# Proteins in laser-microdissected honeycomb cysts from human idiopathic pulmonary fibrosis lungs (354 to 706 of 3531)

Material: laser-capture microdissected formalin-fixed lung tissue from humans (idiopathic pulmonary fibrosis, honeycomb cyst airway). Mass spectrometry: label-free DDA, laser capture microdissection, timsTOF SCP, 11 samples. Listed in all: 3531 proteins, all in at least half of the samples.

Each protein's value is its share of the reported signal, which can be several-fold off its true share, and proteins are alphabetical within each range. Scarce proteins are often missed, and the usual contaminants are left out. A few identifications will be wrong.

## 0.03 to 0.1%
AARS1 (Alanine--tRNA ligase, cytoplasmic); ACAT1 (Acetyl-CoA acetyltransferase, mitochondrial); ACLY (ATP-citrate synthase); ACTG2 (Actin, gamma-enteric smooth muscle); ACTR2 (Actin-related protein 2); ADH1B (All-trans-retinol dehydrogenase [NAD(+)] ADH1B); ADH5 (Alcohol dehydrogenase class-3); AFDN (Afadin).
AKR7A2 (Aflatoxin B1 aldehyde reductase member 2); ALCAM (CD166 antigen); ALDH6A1 (Methylmalonate-semialdehyde/malonate-semialdehyde dehydrogenase [acylating], mitochondrial); ANK3 (Ankyrin-3); AP1B1 (AP-1 complex subunit beta-1); ARF4 (ADP-ribosylation factor 4); ARHGAP18 (Rho GTPase-activating protein 18); ARHGDIA (Rho GDP-dissociation inhibitor 1).
ARHGDIB (Rho GDP-dissociation inhibitor 2); ARPC2 (Actin-related protein 2/3 complex subunit 2); ARPC4 (Actin-related protein 2/3 complex subunit 4); ATAD3B (ATPase family AAA domain-containing protein 3B); ATP5PD (ATP synthase peripheral stalk subunit d, mitochondrial); ATP6V1A (V-type proton ATPase catalytic subunit A); BASP1 (Brain acid soluble protein 1); BCAP31 (B-cell receptor-associated protein 31).
BLVRB (Flavin reductase (NADPH)); C4B (Complement C4-B); CAPG (Macrophage-capping protein); CAPNS1 (Calpain small subunit 1); CAPZA1 (F-actin-capping protein subunit alpha-1); CAST (Calpastatin); CCAR2 (Cell cycle and apoptosis regulator protein 2); CCT7 (T-complex protein 1 subunit eta).
CIMAP1B (Ciliary microtubule associated protein 1B); CKB (Creatine kinase B-type); CLIC6 (Chloride intracellular channel protein 6); CMPK1 (UMP-CMP kinase); COG1 (Conserved oligomeric Golgi complex subunit 1); COPB1 (Coatomer subunit beta); COPG1 (Coatomer subunit gamma-1); COX5A (Cytochrome c oxidase subunit 5A, mitochondrial).
COX5B (Cytochrome c oxidase subunit 5B, mitochondrial); CP (Ceruloplasmin); CRIP2 (Cysteine-rich protein 2); CS (Citrate synthase, mitochondrial); CSTB (Cystatin-B); CYFIP1 (Cytoplasmic FMR1-interacting protein 1); DARS1 (Aspartate--tRNA ligase, cytoplasmic); DDOST (Dolichyl-diphosphooligosaccharide--protein glycosyltransferase 48 kDa subunit).
DDX1 (ATP-dependent RNA helicase DDX1); DDX5 (Probable ATP-dependent RNA helicase DDX5); DHX15 (ATP-dependent RNA helicase DHX15); DLD (Dihydrolipoyl dehydrogenase, mitochondrial); DLST (Dihydrolipoyllysine-residue succinyltransferase component of 2-oxoglutarate dehydrogenase complex, mitochondrial); DMBT1 (Scavenger receptor cysteine-rich domain-containing protein DMBT1); DNAH9 (Dynein axonemal heavy chain 9); DNM2 (Dynamin-2).
DSTN (Destrin); ECH1 (Delta(3,5)-Delta(2,4)-dienoyl-CoA isomerase, mitochondrial); ECHS1 (Enoyl-CoA hydratase, mitochondrial); EIF3A (Eukaryotic translation initiation factor 3 subunit A); EIF4G1 (Eukaryotic translation initiation factor 4 gamma 1); ELAVL1 (ELAV-like protein 1); EML2 (Echinoderm microtubule-associated protein-like 2); ERH (Enhancer of rudimentary homolog).
ERP29 (Endoplasmic reticulum resident protein 29); ERP44 (Endoplasmic reticulum resident protein 44); ETFA (Electron transfer flavoprotein subunit alpha, mitochondrial); FBP1 (Fructose-1,6-bisphosphatase 1); FDXR (NADPH:adrenodoxin oxidoreductase, mitochondrial); FGB (Fibrinogen beta chain); FLOT1 (Flotillin-1); FLOT2 (Flotillin-2).
FN1 (Fibronectin); GDI1 (Rab GDP dissociation inhibitor alpha); GFPT1 (Glutamine--fructose-6-phosphate aminotransferase [isomerizing] 1); GLG1 (Golgi apparatus protein 1); GLOD4 (Glyoxalase domain-containing protein 4); GNAI2 (Guanine nucleotide-binding protein G(i) subunit alpha-2); GNB2 (Guanine nucleotide-binding protein G(I)/G(S)/G(T) subunit beta-2); GOLGA3 (Golgin subfamily A member 3).
GOLGB1 (Golgin subfamily B member 1); GOT1 (Aspartate aminotransferase, cytoplasmic); GPD2 (Glycerol-3-phosphate dehydrogenase, mitochondrial); GSDMA (Gasdermin-A); GTF2I (General transcription factor II-I); H1-0 (Histone H1.0); HARS1 (Histidine--tRNA ligase, cytoplasmic); HDGF (Hepatoma-derived growth factor).
HNRNPD (Heterogeneous nuclear ribonucleoprotein D0); HNRNPH3 (Heterogeneous nuclear ribonucleoprotein H3); HNRNPUL2 (Heterogeneous nuclear ribonucleoprotein U-like protein 2); HP1BP3 (Heterochromatin protein 1-binding protein 3); HSD17B10 (3-hydroxyacyl-CoA dehydrogenase type-2); HSD17B4 (Peroxisomal multifunctional enzyme type 2); HSPH1 (Heat shock protein 105 kDa); IARS1 (Isoleucine--tRNA ligase, cytoplasmic).
IARS2 (Isoleucine--tRNA ligase, mitochondrial); IDE (Insulin-degrading enzyme); IGHG2 (Immunoglobulin heavy constant gamma 2); IGLL5 (Immunoglobulin lambda-like polypeptide 5); KHDRBS1 (KH domain-containing, RNA-binding, signal transduction-associated protein 1); KIAA1217 (Sickle tail protein homolog); KPNB1 (Importin subunit beta-1); LAMB3 (Laminin subunit beta-3).
LMAN1 (Protein ERGIC-53); LMAN2 (Vesicular integral-membrane protein VIP36); MAP4 (Microtubule-associated protein 4); MAPK1 (Mitogen-activated protein kinase 1); MATR3 (Matrin-3); MDH1 (Malate dehydrogenase, cytoplasmic); MMP23B (Matrix metalloproteinase-23); MT-CO2 (Cytochrome c oxidase subunit 2).
MYH10 (Myosin-10); MYH11 (Myosin-11); MYL12B (Myosin regulatory light chain 12B); NACA (Nascent polypeptide-associated complex subunit alpha, muscle-specific form); NANS (N-acetylneuraminate-9-phosphate synthase); NCCRP1 (F-box only protein 50); NDUFS1 (NADH-ubiquinone oxidoreductase 75 kDa subunit, mitochondrial); NHERF1 (Na(+)/H(+) exchange regulatory cofactor NHE-RF1).
NIBAN2 (Protein Niban 2); NME1 (Nucleoside diphosphate kinase A); NME9 (Thioredoxin domain-containing protein 6); NNT (NAD(P) transhydrogenase, mitochondrial); NSF (Vesicle-fusing ATPase); NUDC (Nuclear migration protein nudC); OGDH (2-oxoglutarate dehydrogenase complex component E1); PCBP2 (Poly(rC)-binding protein 2).
PCCA (Propionyl-CoA carboxylase alpha chain, mitochondrial); PDHB (Pyruvate dehydrogenase E1 component subunit beta, mitochondrial); PFKL (ATP-dependent 6-phosphofructokinase, liver type); PGM1 (Phosphoglucomutase-1); PGM2 (Phosphopentomutase); PGRMC1 (Membrane-associated progesterone receptor component 1); PLD3 (5'-3' exonuclease PLD3); PLIN3 (Perilipin-3).
PLXNB2 (Plexin-B2); POF1B (Protein POF1B); POR (NADPH--cytochrome P450 reductase); POSTN (Periostin); PPA1 (Inorganic pyrophosphatase); PPP2R1A (Serine/threonine-protein phosphatase 2A 65 kDa regulatory subunit A alpha isoform); PRDX3 (Thioredoxin-dependent peroxide reductase, mitochondrial); PRKAR2A (cAMP-dependent protein kinase type II-alpha regulatory subunit).
PRPF8 (Pre-mRNA-processing-splicing factor 8); PSAP (Prosaposin); PSMA1 (Proteasome subunit alpha type-1); PSMA3 (Proteasome subunit alpha type-3); PSMA5 (Proteasome subunit alpha type-5); PSMA6 (Proteasome subunit alpha type-6); PSMA7 (Proteasome subunit alpha type-7); PSMB1 (Proteasome subunit beta type-1).
PSMC6 (26S proteasome regulatory subunit 10B); PTMA (Prothymosin alpha); RAB2A (Ras-related protein Rab-2A); RAB3D (Ras-related protein Rab-3D); RAB6A (Ras-related protein Rab-6A); RAB7A (Ras-related protein Rab-7a); RALY (RNA-binding protein Raly); RAN (GTP-binding nuclear protein Ran).
RANBP2 (E3 SUMO-protein ligase RanBP2); RAP1B (Ras-related protein Rap-1b); RARS1 (Arginine--tRNA ligase, cytoplasmic); RBM14 (RNA-binding protein 14); RHOA (Transforming protein RhoA); RNPEP (Aminopeptidase B); RPA1 (Replication protein A 70 kDa DNA-binding subunit); RPL10A (Large ribosomal subunit protein uL1).
RPL12 (Large ribosomal subunit protein uL11); RPL13A (Large ribosomal subunit protein uL13); RPL14 (Large ribosomal subunit protein eL14); RPL24 (Large ribosomal subunit protein eL24); RPL27A (Large ribosomal subunit protein uL15); RPL28 (Large ribosomal subunit protein eL28); RPL3 (Large ribosomal subunit protein uL3); RPL35A (Large ribosomal subunit protein eL33).
RPLP0 (Large ribosomal subunit protein uL10); RPLP2 (Large ribosomal subunit protein P2); RPN2 (Dolichyl-diphosphooligosaccharide--protein glycosyltransferase subunit 2); RPS13 (Small ribosomal subunit protein uS15); RPS15A (Small ribosomal subunit protein uS8); RPS19 (Small ribosomal subunit protein eS19); RPS2 (Small ribosomal subunit protein uS5); RPS21 (Small ribosomal subunit protein eS21).
RPS4Y1 (Small ribosomal subunit protein eS4, Y isoform 1); RPS5 (Small ribosomal subunit protein uS7); RPS6 (Small ribosomal subunit protein eS6); RPS8 (Small ribosomal subunit protein eS8); S100A10 (Protein S100-A10); S100P (Protein S100-P); SARNP (SAP domain-containing ribonucleoprotein); SDHA (Succinate dehydrogenase [ubiquinone] flavoprotein subunit, mitochondrial).
SEC22B (Vesicle-trafficking protein SEC22b); SET (Protein SET); SF3B1 (Splicing factor 3B subunit 1); SLK (STE20-like serine/threonine-protein kinase); SNRNP200 (U5 small nuclear ribonucleoprotein 200 kDa helicase); SNRPD2 (Small nuclear ribonucleoprotein Sm D2); SORD (Sorbitol dehydrogenase); SQOR (Sulfide:quinone oxidoreductase, mitochondrial).
SRRM2 (Serine/arginine repetitive matrix protein 2); SRSF6 (Serine/arginine-rich splicing factor 6); SSB (Lupus La protein); ST13 (Hsc70-interacting protein); SUCLG2 (Succinate--CoA ligase [GDP-forming] subunit beta, mitochondrial); TAGLN (Transgelin); TMED10 (Transmembrane emp24 domain-containing protein 10); TPM3 (Tropomyosin alpha-3 chain).
TPR (Nucleoprotein TPR); TRIM71 (E3 ubiquitin-protein ligase TRIM71); TYMP (Thymidine phosphorylase); UGGT1 (UDP-glucose:glycoprotein glucosyltransferase 1); UGP2 (UTP--glucose-1-phosphate uridylyltransferase); UQCRC1 (Cytochrome b-c1 complex subunit 1, mitochondrial); USO1 (General vesicular transport factor p115); VARS1 (Valine--tRNA ligase).
VAT1 (Synaptic vesicle membrane protein VAT-1 homolog); YBX1 (Y-box-binding protein 1); YWHAG (14-3-3 protein gamma).

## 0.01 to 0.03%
ABHD14B (Putative protein-lysine deacylase ABHD14B); ACADM (Medium-chain specific acyl-CoA dehydrogenase, mitochondrial); ACIN1 (Apoptotic chromatin condensation inducer in the nucleus); AGO2 (Protein argonaute-2); AHCYL1 (S-adenosylhomocysteine hydrolase-like protein 1); AHNAK2 (Protein AHNAK2); AIFM1 (Apoptosis-inducing factor 1, mitochondrial); AK3 (GTP:AMP phosphotransferase AK3, mitochondrial); ALDH3A2 (Aldehyde dehydrogenase family 3 member A2); ALDH3B1 (Aldehyde dehydrogenase family 3 member B1); ANP32A (Acidic leucine-rich nuclear phosphoprotein 32 family member A); ANXA6 (Annexin A6); AP1M2 (AP-1 complex subunit mu-2); AP2A1 (AP-2 complex subunit alpha-1); APCS (Serum amyloid P-component); APOA1 (Apolipoprotein A-I); APRT (Adenine phosphoribosyltransferase); ARPC1B (Actin-related protein 2/3 complex subunit 1B); ATIC (Bifunctional purine biosynthesis protein ATIC); ATP6V1B2 (V-type proton ATPase subunit B, brain isoform).
CAMK2D (Calcium/calmodulin-dependent protein kinase type II subunit delta); CD2AP (CD2-associated protein); CDC42 (Cell division control protein 42 homolog); CDH1 (Cadherin-1); CLINT1 (Clathrin interactor 1); CNN2 (Calponin-2); CNN3 (Calponin-3); COL6A1 (Collagen alpha-1(VI) chain); CORO1A (Coronin-1A); COX6C (Cytochrome c oxidase subunit 6C); CPNE3 (Copine-3); CRYM (Ketimine reductase mu-crystallin); CYB5R1 (NADH-cytochrome b5 reductase 1); CYB5R3 (NADH-cytochrome b5 reductase 3); DCTN1 (Dynactin subunit 1); DDX3X (ATP-dependent RNA helicase DDX3X); DECR1 (2,4-dienoyl-CoA reductase [(3E)-enoyl-CoA-producing], mitochondrial); DNAH11 (Dynein axonemal heavy chain 11); DNAJB6 (DnaJ homolog subfamily B member 6); DPYSL3 (Dihydropyrimidinase-related protein 3).
DYNC1I2 (Cytoplasmic dynein 1 intermediate chain 2); DYNC2H1 (Cytoplasmic dynein 2 heavy chain 1); ECHDC1 (Ethylmalonyl-CoA decarboxylase); EHD4 (EH domain-containing protein 4); EIF2S1 (Eukaryotic translation initiation factor 2 subunit 1); EIF2S3 (Eukaryotic translation initiation factor 2 subunit 3); EIF4A2 (Eukaryotic initiation factor 4A-II); EML4 (Echinoderm microtubule-associated protein-like 4); ERLIN2 (Erlin-2); ETFB (Electron transfer flavoprotein subunit beta); FGA (Fibrinogen alpha chain); FH (Fumarate hydratase, mitochondrial); FTH1 (Ferritin heavy chain); FUS (RNA-binding protein FUS); G6PD (Glucose-6-phosphate 1-dehydrogenase); GPD1L (Glycerol-3-phosphate dehydrogenase 1-like protein); GSR (Glutathione reductase, mitochondrial); GSS (Glutathione synthetase); GSTK1 (Glutathione S-transferase kappa 1); H2BC26 (Histone H2B type 3-B).
HADH (Hydroxyacyl-coenzyme A dehydrogenase, mitochondrial); HMGB1 (High mobility group protein B1); IGHM (Immunoglobulin heavy constant mu); ILF2 (Interleukin enhancer-binding factor 2); JCHAIN (Immunoglobulin J chain); KARS1 (Lysine--tRNA ligase); KCTD12 (BTB/POZ domain-containing protein KCTD12); LARS1 (Leucine--tRNA ligase, cytoplasmic); LGALS1 (Galectin-1); LIMA1 (LIM domain and actin-binding protein 1); LRRFIP1 (Leucine-rich repeat flightless-interacting protein 1); LZTFL1 (Leucine zipper transcription factor-like protein 1); MPST (3-mercaptopyruvate sulfurtransferase); MTHFD1 (C-1-tetrahydrofolate synthase, cytoplasmic); MYO1B (Unconventional myosin-Ib); MYO6 (Unconventional myosin-VI); NAGK (N-acetyl-D-glucosamine kinase); NAPA (Alpha-soluble NSF attachment protein); NFIC (Nuclear factor 1 C-type); NIPSNAP2 (Protein NipSnap homolog 2).
NPC2 (NPC intracellular cholesterol transporter 2); NUCB2 (Nucleobindin-2); PCYOX1 (Prenylcysteine oxidase 1); PGAM1 (Phosphoglycerate mutase 1); PGLS (6-phosphogluconolactonase); PRDX4 (Peroxiredoxin-4); PSMA4 (Proteasome subunit alpha type-4); PSMB4 (Proteasome subunit beta type-4); PSMC2 (26S proteasome regulatory subunit 7); PSMC5 (26S proteasome regulatory subunit 8); PSMD2 (26S proteasome non-ATPase regulatory subunit 2); PSMD3 (26S proteasome non-ATPase regulatory subunit 3); QARS1 (Glutamine--tRNA ligase); RAB5C (Ras-related protein Rab-5C); RAC1 (Ras-related C3 botulinum toxin substrate 1); RAD23B (UV excision repair protein RAD23 homolog B); RO60 (RNA-binding protein RO60); RPL19 (Large ribosomal subunit protein eL19); RPL23 (Large ribosomal subunit protein uL14); RPL26 (Large ribosomal subunit protein uL24).
RPL27 (Large ribosomal subunit protein eL27); RPL30 (Large ribosomal subunit protein eL30); RPS26 (Small ribosomal subunit protein eS26); S100A4 (Protein S100-A4); SARG (Specifically androgen-regulated gene protein); SEC23A (Protein transport protein Sec23A); SEC31A (Protein transport protein Sec31A); SERBP1 (SERPINE1 mRNA-binding protein 1); SF3B2 (Splicing factor 3B subunit 2); SFTPA2 (Pulmonary surfactant-associated protein A2); SHMT2 (Serine hydroxymethyltransferase, mitochondrial); SLC25A24 (Mitochondrial adenyl nucleotide antiporter SLC25A24); SNTB1 (Beta-1-syntrophin); SNX2 (Sorting nexin-2); SRSF3 (Serine/arginine-rich splicing factor 3); SRSF7 (Serine/arginine-rich splicing factor 7); SSBP1 (Single-stranded DNA-binding protein, mitochondrial); STAT1 (Signal transducer and activator of transcription 1-alpha/beta); SYNCRIP (Heterogeneous nuclear ribonucleoprotein Q); TACSTD2 (Tumor-associated calcium signal transducer 2).
THNSL1 (Threonine synthase-like 1); TMEM63A (Mechanosensitive cation channel TMEM63A); TMT1A (Thiol S-methyltransferase TMT1A); TNKS1BP1 (182 kDa tankyrase-1-binding protein); TSTD1 (Thiosulfate:glutathione sulfurtransferase); UBE2V1 (Ubiquitin-conjugating enzyme E2 variant 1); UFL1 (E3 UFM1-protein ligase 1); UQCRC2 (Cytochrome b-c1 complex subunit 2, mitochondrial); USP5 (Ubiquitin carboxyl-terminal hydrolase 5); UTRN (Utrophin); VAPA (Vesicle-associated membrane protein-associated protein A); VPS26A (Vacuolar protein sorting-associated protein 26A); XRN2 (5'-3' exoribonuclease 2); YWHAQ (14-3-3 protein theta).